Title: LOC134480579 Large ribosomal subunit protein eL21, Rattus norvegicus [D3ZPN7]

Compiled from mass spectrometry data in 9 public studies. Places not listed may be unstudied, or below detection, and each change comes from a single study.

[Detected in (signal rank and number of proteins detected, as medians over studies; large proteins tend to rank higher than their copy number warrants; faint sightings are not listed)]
INS-1E cells [#110 of 10000 (1 study)]
spermatocytes [#220 of 4300 (1 study)]
spermatids [#240 of 4200 (1 study)]
Sertoli cells [#250 of 4400 (1 study)]
heart [#1000 of 6400 (3 studies, 690 to 1200)]
neurointermediate lobe of pituitary [#1300 of 7000 (1 study)]
blood [#680 of 1400 (1 study)]
kidney [#1600 of 4900 (2 studies, 400 to 2800)]

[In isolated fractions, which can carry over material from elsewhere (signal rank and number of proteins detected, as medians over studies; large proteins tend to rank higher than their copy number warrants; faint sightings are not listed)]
INS-1E cells, nucleus [#55 of 9300 (1 study)]
INS-1E cells, membranes [#87 of 9300 (1 study)]
INS-1E cells, cytoplasm [#360 of 6800 (1 study)]
liver, microsomes [#430 of 5400 (1 study)]

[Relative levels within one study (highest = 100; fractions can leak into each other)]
liver 100, testis 61, kidney 58, brain 35
fractions of INS-1E cells: nucleus 100, membranes 44, whole 32, cytoplasm 17

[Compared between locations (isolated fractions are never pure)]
Rattus norvegicus | brain vs liver | 2.7× lower (n=3)
Rattus norvegicus INS-1E cells | cytoplasm vs total lysate | 2.4× lower (n=3)
Rattus norvegicus INS-1E cells | nucleus vs total lysate | 3× higher (n=3)
Rattus norvegicus | kidney vs liver | 1.8× lower (n=3)